NCU08888 (phenylalanine--tRNA ligase) in Neurospora crassa

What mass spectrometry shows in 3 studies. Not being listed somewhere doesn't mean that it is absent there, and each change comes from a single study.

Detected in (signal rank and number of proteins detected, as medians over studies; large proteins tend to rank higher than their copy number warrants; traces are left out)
• cultured cells	no. 140 of 3200 (2 studies, 100 to 180)
• mycelium	no. 210 of 3600 (1 study)
• conidia	no. 260 of 3600 (1 study)